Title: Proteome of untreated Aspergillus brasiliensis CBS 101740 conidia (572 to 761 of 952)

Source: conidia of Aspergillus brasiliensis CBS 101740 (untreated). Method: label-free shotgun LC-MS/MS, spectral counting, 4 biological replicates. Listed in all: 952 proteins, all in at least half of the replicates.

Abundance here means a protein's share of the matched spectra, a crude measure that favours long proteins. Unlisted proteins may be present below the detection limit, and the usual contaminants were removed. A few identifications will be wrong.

572. ASPBRDRAFT_111806 – Nucleoporin Nup159/Nup146 N-terminal domain-containing protein [0.021%, seen in 3 of 4]
573. ASPBRDRAFT_118648 – AB hydrolase-1 domain-containing protein [0.02%, seen in 3 of 4]
574. ASPBRDRAFT_51451 – CENP-V/GFA domain-containing protein [0.02%]
575. ASPBRDRAFT_54896 – Zn(2)-C6 fungal-type domain-containing protein [0.02%, seen in 3 of 4]
576. ASPBRDRAFT_113100 – Dihydroxyacetone kinase [0.02%]
577. ASPBRDRAFT_126926 – Diphosphomevalonate decarboxylase [0.02%, seen in 3 of 4]
578. ASPBRDRAFT_115105 – Translation initiation factor eIF2B subunit delta [0.02%, seen in 3 of 4]
579. ASPBRDRAFT_49832 – Pre-mRNA-splicing factor [0.02%]
580. ASPBRDRAFT_46311 – ABC transporter domain-containing protein [0.02%, seen in 3 of 4]
581. ASPBRDRAFT_44947 – T-complex protein 1 subunit eta [0.02%, seen in 3 of 4]
582. ASPBRDRAFT_172219 – T-complex protein 1 subunit beta [0.02%]
583. ASPBRDRAFT_39549 – NAD-dependent epimerase/dehydratase domain-containing protein [0.02%, seen in 3 of 4]
584. ASPBRDRAFT_31590 – 40S ribosomal protein S26 [0.019%]
585. ASPBRDRAFT_79738 – NADH-ubiquinone oxidoreductase chain 2 [0.019%]
586. ASPBRDRAFT_206371 – Xylulose kinase [0.019%, seen in 3 of 4]
587. ASPBRDRAFT_138786 – Laccase [0.019%, seen in 3 of 4]
588. ASPBRDRAFT_37109 – Importin N-terminal domain-containing protein [0.019%, seen in 3 of 4]
589. ASPBRDRAFT_27253 – Importin-95 [0.019%, seen in 3 of 4]
590. ASPBRDRAFT_190969 – Lactoylglutathione lyase [0.019%, seen in 3 of 4]
591. ASPBRDRAFT_36688 – Uncharacterized protein [0.019%]
592. ASPBRDRAFT_516784 – Uncharacterized protein [0.019%, seen in 3 of 4]
593. ASPBRDRAFT_48613 – Uncharacterized protein [0.019%]
594. ASPBRDRAFT_193814 – Eukaryotic translation initiation factor 5B [0.019%, seen in 3 of 4]
595. ASPBRDRAFT_200508 – T-complex protein 1 subunit alpha [0.019%, seen in 3 of 4]
596. ASPBRDRAFT_600124 – NADP-dependent oxidoreductase domain-containing protein [0.019%]
597. ASPBRDRAFT_200182 – GST C-terminal domain-containing protein [0.019%, seen in 3 of 4]
598. ASPBRDRAFT_473297 – Serine/threonine-protein phosphatase [0.019%]
599. ASPBRDRAFT_33102 – Glutathione reductase [0.019%]
600. ASPBRDRAFT_184688 – Uncharacterized protein [0.018%, seen in 3 of 4]
601. ASPBRDRAFT_56558 – Proteasome subunit alpha type [0.018%, seen in 3 of 4]
602. ASPBRDRAFT_54833 – 116 kDa U5 small nuclear ribonucleoprotein component [0.018%]
603. ASPBRDRAFT_29120 – HMG box domain-containing protein [0.018%, seen in 3 of 4]
604. ASPBRDRAFT_127712 – Glycylpeptide N-tetradecanoyltransferase [0.018%, seen in 3 of 4]
605. ASPBRDRAFT_50990 – Mitochondrial F1F0 ATP synthase subunit F [0.018%, seen in 3 of 4]
606. ASPBRDRAFT_43912 – V-type proton ATPase subunit a [0.018%]
607. ASPBRDRAFT_43960 – Superoxide dismutase [0.018%, seen in 3 of 4]
608. ASPBRDRAFT_130155 – N-acetyltransferase domain-containing protein [0.018%]
609. ASPBRDRAFT_193832 – AP-1 complex subunit gamma [0.018%, seen in 3 of 4]
610. ASPBRDRAFT_25267 – Fumarylacetoacetase [0.017%]
611. ASPBRDRAFT_123495 – 40S ribosomal protein S21 [0.017%]
612. ASPBRDRAFT_78113 – Oxaloacetate acetylhydrolase [0.017%]
613. ASPBRDRAFT_190547 – Cell surface protein [0.017%]
614. ASPBRDRAFT_39626 – Conidiation-specific protein 10 [0.017%, seen in 3 of 4]
615. ASPBRDRAFT_170594 – GYF domain-containing protein [0.017%, seen in 3 of 4]
616. ASPBRDRAFT_44276 – ACT domain-containing protein [0.017%]
617. ASPBRDRAFT_135301 – NmrA-like domain-containing protein [0.017%, seen in 3 of 4]
618. ASPBRDRAFT_63630 – NADH-cytochrome b5 reductase [0.017%, seen in 3 of 4]
619. ASPBRDRAFT_203601 – V-type proton ATPase subunit [0.017%, seen in 3 of 4]
620. ASPBRDRAFT_114710 – cysteine--tRNA ligase [0.016%, seen in 3 of 4]
621. ASPBRDRAFT_24913 – Vacuolar protein 8 [0.016%, seen in 3 of 4]
622. ASPBRDRAFT_46374 – Nascent polypeptide-associated complex subunit alpha [0.016%]
623. ASPBRDRAFT_124819 – Gelsolin-like domain-containing protein [0.016%, seen in 3 of 4]
624. ASPBRDRAFT_418688 – t-SNARE coiled-coil homology domain-containing protein [0.016%]
625. ASPBRDRAFT_45858 – D-xylose reductase [0.016%, seen in 3 of 4]
626. ASPBRDRAFT_123977 – Ribosomal protein L34Ae [0.016%]
627. ASPBRDRAFT_121367 – Uncharacterized protein [0.016%, seen in 3 of 4]
628. ASPBRDRAFT_131142 – Enoyl reductase (ER) domain-containing protein [0.016%]
629. ASPBRDRAFT_54474 – Coatomer subunit gamma [0.016%]
630. ASPBRDRAFT_125583 – SH3 domain-containing protein [0.016%]
631. ASPBRDRAFT_52225 – MARVEL domain-containing protein [0.016%]
632. ASPBRDRAFT_26792 – Dienelactone hydrolase domain-containing protein [0.016%, seen in 3 of 4]
633. ASPBRDRAFT_38469 – Non-histone chromosomal protein 6 [0.016%, seen in 3 of 4]
634. ASPBRDRAFT_42178 – Ferritin-like domain-containing protein [0.016%]
635. ASPBRDRAFT_57958 – Gfo/Idh/MocA-like oxidoreductase N-terminal domain-containing protein [0.016%]
636. ASPBRDRAFT_120071 – SAM-dependent MTase RsmB/NOP-type domain-containing protein [0.016%, seen in 3 of 4]
637. ASPBRDRAFT_193750 – HMG box domain-containing protein [0.016%, seen in 3 of 4]
638. ASPBRDRAFT_42357 – Uncharacterized protein [0.016%]
639. ASPBRDRAFT_124474 – Very long-chain fatty acid transport protein [0.016%, seen in 3 of 4]
640. ASPBRDRAFT_47203 – Carnitine O-acetyltransferase, mitochondrial [0.016%, seen in 3 of 4]
641. ASPBRDRAFT_594660 – Signal recognition particle subunit SRP72 [0.016%, seen in 3 of 4]
642. ASPBRDRAFT_71649 – Histone acetyltransferase ESA1 [0.016%, seen in 3 of 4]
643. ASPBRDRAFT_191493 – 40S ribosomal protein S27 [0.016%]
644. ASPBRDRAFT_509360 – Guanine nucleotide-binding protein subunit alpha [0.016%]
645. ASPBRDRAFT_38696 – Annexin [0.016%, seen in 3 of 4]
646. ASPBRDRAFT_29073 – 60S ribosomal protein L35 [0.016%]
647. ASPBRDRAFT_143710 – Mitochondrial thiamine pyrophosphate carrier 1 [0.016%]
648. ASPBRDRAFT_116204 – Nucleolar protein 58 [0.015%, seen in 3 of 4]
649. ASPBRDRAFT_406223 – Adenylosuccinate lyase [0.015%, seen in 3 of 4]
650. ASPBRDRAFT_58030 – SUN domain-containing protein [0.015%, seen in 3 of 4]
651. ASPBRDRAFT_666857 – Nephrocystin 3-like N-terminal domain-containing protein [0.015%, seen in 3 of 4]
652. ASPBRDRAFT_126970 – DUF1682 domain protein [0.015%, seen in 3 of 4]
653. CLU1 – Clustered mitochondria protein homolog [0.015%, seen in 3 of 4]
654. ASPBRDRAFT_50516 – RFX-type winged-helix domain-containing protein [0.015%, seen in 3 of 4]
655. ASPBRDRAFT_117509 – Protein-serine/threonine kinase [0.015%, seen in 3 of 4]
656. ASPBRDRAFT_78137 – D-xylose reductase [0.015%, seen in 3 of 4]
657. ASPBRDRAFT_41931 – Importin N-terminal domain-containing protein [0.014%, seen in 2 of 4]
658. ASPBRDRAFT_117368 – RNA helicase [0.014%]
659. ASPBRDRAFT_119964 – Histidine--tRNA ligase, mitochondrial [0.014%]
660. ASPBRDRAFT_128002 – Cytochrome b-c1 complex subunit 7 [0.014%]
661. ASPBRDRAFT_54238 – Uncharacterized protein [0.014%]
662. ASPBRDRAFT_30769 – Proteasome activator subunit 4 [0.014%, seen in 3 of 4]
663. ASPBRDRAFT_54541 – Phosphoglucomutase [0.013%, seen in 3 of 4]
664. ASPBRDRAFT_56740 – Large ribosomal subunit protein eL24-related N-terminal domain-containing protein [0.013%]
665. ASPBRDRAFT_40422 – Signal recognition particle subunit SRP68 [0.013%, seen in 3 of 4]
666. ASPBRDRAFT_54118 – methionine--tRNA ligase [0.013%, seen in 3 of 4]
667. ASPBRDRAFT_40114 – Ras-related protein Rab-11A [0.013%]
668. ASPBRDRAFT_48699 – Proteasome subunit beta [0.013%, seen in 3 of 4]
669. ASPBRDRAFT_195460 – Alkaline phosphatase [0.013%, seen in 3 of 4]
670. ASPBRDRAFT_122243 – Aminotransferase class I/classII large domain-containing protein [0.013%, seen in 3 of 4]
671. ASPBRDRAFT_42370 – Formamidase [0.013%, seen in 3 of 4]
672. ASPBRDRAFT_59170 – Twinfilin [0.013%, seen in 3 of 4]
673. ASPBRDRAFT_140576 – dihydroxy-acid dehydratase [0.013%, seen in 3 of 4]
674. ASPBRDRAFT_116951 – Glutathione peroxidase [0.013%, seen in 3 of 4]
675. ASPBRDRAFT_41634 – V-type proton ATPase subunit H [0.013%, seen in 3 of 4]
676. ASPBRDRAFT_405786 – L-type lectin-like domain-containing protein [0.013%, seen in 3 of 4]
677. ASPBRDRAFT_43474 – PCI domain-containing protein [0.013%, seen in 3 of 4]
678. ASPBRDRAFT_123336 – AAA+ ATPase domain-containing protein [0.013%]
679. ASPBRDRAFT_45286 – Actin-related protein 2/3 complex subunit 4 [0.013%]
680. ASPBRDRAFT_54336 – Dolichyl-diphosphooligosaccharide--protein glycosyltransferase subunit WBP1 [0.013%]
681. ASPBRDRAFT_114000 – Serum paraoxonase/arylesterase family protein [0.013%, seen in 3 of 4]
682. ASPBRDRAFT_33788 – MARVEL domain-containing protein [0.013%]
683. ASPBRDRAFT_33469 – protein kinase C [0.013%, seen in 3 of 4]
684. ASPBRDRAFT_31884 – D-xylose 1-dehydrogenase (NADP(+), D-xylono-1,5-lactone-forming) [0.013%, seen in 3 of 4]
685. ASPBRDRAFT_66336 – Methionine aminopeptidase 2 [0.013%, seen in 3 of 4]
686. ASPBRDRAFT_24909 – Pre-mRNA-processing factor 19 [0.013%, seen in 3 of 4]
687. ASPBRDRAFT_459230 – CCR4-Not complex 3'-5'-exoribonuclease subunit Ccr4 [0.013%]
688. ASPBRDRAFT_50442 – proteasome endopeptidase complex [0.013%, seen in 3 of 4]
689. ASPBRDRAFT_42411 – Glucose-methanol-choline oxidoreductase N-terminal domain-containing protein [0.013%, seen in 3 of 4]
690. ASPBRDRAFT_42089 – Splicing factor U2AF subunit [0.013%, seen in 3 of 4]
691. ASPBRDRAFT_193834 – Thioredoxin [0.013%, seen in 3 of 4]
692. ASPBRDRAFT_49388 – AB hydrolase-1 domain-containing protein [0.013%, seen in 3 of 4]
693. ASPBRDRAFT_123307 – Uncharacterized protein [0.013%]
694. ASPBRDRAFT_173662 – Mannose-1-phosphate guanyltransferase [0.013%, seen in 3 of 4]
695. ASPBRDRAFT_56532 – Phosphomannomutase [0.013%]
696. ASPBRDRAFT_184295 – Translocon Sec61/SecY plug domain-containing protein [0.013%]
697. ASPBRDRAFT_209585 – ATP-grasp domain-containing protein [0.013%, seen in 3 of 4]
698. ASPBRDRAFT_28861 – Uncharacterized protein [0.013%, seen in 3 of 4]
699. ASPBRDRAFT_43371 – Calcofluor white hypersensitive protein [0.013%, seen in 3 of 4]
700. ASPBRDRAFT_117328 – Ribosomal protein L22e [0.013%, seen in 3 of 4]
701. ASPBRDRAFT_120567 – Small COPII coat GTPase SAR1 [0.013%, seen in 3 of 4]
702. ASPBRDRAFT_196149 – Eukaryotic translation initiation factor 3 subunit K [0.013%, seen in 3 of 4]
703. ASPBRDRAFT_191233 – Multifunctional fusion protein [0.013%, seen in 3 of 4]
704. ASPBRDRAFT_46818 – RRM domain-containing protein [0.013%, seen in 3 of 4]
705. ASPBRDRAFT_135409 – Dienelactone hydrolase domain-containing protein [0.013%, seen in 2 of 4]
706. ASPBRDRAFT_191860 – Translation initiation factor IF2/IF5 domain-containing protein [0.012%, seen in 3 of 4]
707. ASPBRDRAFT_46828 – Vacuolar protein sorting-associated protein 17 [0.012%, seen in 3 of 4]
708. ASPBRDRAFT_45142 – AB hydrolase-1 domain-containing protein [0.012%, seen in 3 of 4]
709. ASPBRDRAFT_55645 – C2 domain-containing protein [0.012%, seen in 3 of 4]
710. ASPBRDRAFT_174868 – Nucleoporin Nup120/160-domain-containing protein [0.012%, seen in 3 of 4]
711. ASPBRDRAFT_124544 – Oxysterol-binding protein [0.012%]
712. ASPBRDRAFT_29919 – Selenoprotein O [0.012%, seen in 3 of 4]
713. ASPBRDRAFT_474648 – Urease [0.012%, seen in 3 of 4]
714. ASPBRDRAFT_39874 – methylmalonate-semialdehyde dehydrogenase (CoA acylating) [0.012%, seen in 3 of 4]
715. ASPBRDRAFT_72631 – FAD-binding PCMH-type domain-containing protein [0.012%, seen in 3 of 4]
716. ASPBRDRAFT_135571 – glutamate-5-semialdehyde dehydrogenase [0.012%]
717. ASPBRDRAFT_265564 – Phosphoribosylaminoimidazole-succinocarboxamide synthase [0.012%, seen in 3 of 4]
718. ASPBRDRAFT_116606 – PRP1 splicing factor N-terminal domain-containing protein [0.012%]
719. ASPBRDRAFT_28319 – enoyl-[acyl-carrier-protein] reductase [0.012%]
720. ASPBRDRAFT_57915 – Probable Xaa-Pro aminopeptidase P [0.012%]
721. ASPBRDRAFT_44153 – Peptidase S9 prolyl oligopeptidase catalytic domain-containing protein [0.012%]
722. ASPBRDRAFT_181538 – BRCT domain-containing protein [0.012%]
723. ASPBRDRAFT_195615 – Phosphatidate cytidylyltransferase [0.012%, seen in 3 of 4]
724. ASPBRDRAFT_343792 – Ribosomal protein L19 [0.012%, seen in 3 of 4]
725. ASPBRDRAFT_40945 – 60S ribosomal protein L31 [0.01%, seen in 3 of 4]
726. ASPBRDRAFT_391020 – Hypervirulence associated protein TUDOR domain-containing protein [0.01%, seen in 3 of 4]
727. ASPBRDRAFT_56330 – 60S ribosomal protein L16 [0.01%, seen in 3 of 4]
728. ASPBRDRAFT_193930 – Chromatin remodeling complex subunit [0.01%, seen in 3 of 4]
729. ASPBRDRAFT_36648 – Uncharacterized protein [0.0099%, seen in 3 of 4]
730. ASPBRDRAFT_137034 – SCD domain-containing protein [0.0099%, seen in 3 of 4]
731. ASPBRDRAFT_58245 – protein disulfide-isomerase [0.0098%, seen in 3 of 4]
732. ASPBRDRAFT_54633 – Phenylalanine--tRNA ligase alpha subunit [0.0098%]
733. ASPBRDRAFT_142141 – FK506-binding protein [0.0098%, seen in 3 of 4]
734. ASPBRDRAFT_39981 – Vacuolar protein sorting-associated protein 26 [0.0098%, seen in 3 of 4]
735. ASPBRDRAFT_136332 – L-type lectin-like domain-containing protein [0.0098%, seen in 3 of 4]
736. ASPBRDRAFT_57171 – Uncharacterized protein [0.0098%, seen in 3 of 4]
737. ASPBRDRAFT_27499 – D-lactate dehydratase [0.0098%, seen in 3 of 4]
738. ASPBRDRAFT_138510 – Amidase domain-containing protein [0.0098%, seen in 3 of 4]
739. ASPBRDRAFT_56468 – Phosphatidate phosphatase APP1 catalytic domain-containing protein [0.0098%, seen in 3 of 4]
740. ASPBRDRAFT_583032 – AMP-activated protein kinase glycogen-binding domain-containing protein [0.0098%, seen in 3 of 4]
741. ASPBRDRAFT_45482 – Tetratricopeptide repeat domain protein [0.0098%]
742. ASPBRDRAFT_165645 – Actin-related protein 5 [0.0098%]
743. ASPBRDRAFT_78409 – J domain-containing protein [0.0098%, seen in 3 of 4]
744. ASPBRDRAFT_39306 – 3-isopropylmalate dehydrogenase [0.0098%, seen in 3 of 4]
745. ASPBRDRAFT_49399 – N-acetylglucosaminylphosphatidylinositol deacetylase [0.0098%]
746. ASPBRDRAFT_29758 – Ras-GAP domain-containing protein [0.0098%, seen in 3 of 4]
747. ASPBRDRAFT_44760 – Peptidase M28 domain-containing protein [0.0098%, seen in 3 of 4]
748. ASPBRDRAFT_121891 – Trehalose-6-phosphate synthase [0.0098%, seen in 3 of 4]
749. ASPBRDRAFT_31894 – Isocitrate lyase [0.0098%, seen in 3 of 4]
750. ASPBRDRAFT_406124 – Histone acetyltransferase type B catalytic subunit [0.0098%, seen in 3 of 4]
751. ASPBRDRAFT_171089 – AB hydrolase-1 domain-containing protein [0.0098%, seen in 3 of 4]
752. ASPBRDRAFT_44431 – DDHD domain-containing protein [0.0094%, seen in 3 of 4]
753. ASPBRDRAFT_43650 – CENP-V/GFA domain-containing protein [0.0094%, seen in 3 of 4]
754. ASPBRDRAFT_44618 – Uncharacterized protein [0.0094%, seen in 3 of 4]
755. ASPBRDRAFT_30438 – Translation repressor/antiviral protein Ski3 [0.0094%]
756. ASPBRDRAFT_396838 – Branchpoint-bridging protein [0.0094%]
757. ASPBRDRAFT_44564 – Glucose-methanol-choline oxidoreductase N-terminal domain-containing protein [0.0094%, seen in 3 of 4]
758. ASPBRDRAFT_191115 – proteasome endopeptidase complex [0.0094%]
759. ASPBRDRAFT_36014 – peptidylprolyl isomerase [0.0094%, seen in 3 of 4]
760. ASPBRDRAFT_115966 – allantoicase [0.0094%]
761. ASPBRDRAFT_42216 – Uncharacterized protein [0.0094%, seen in 3 of 4]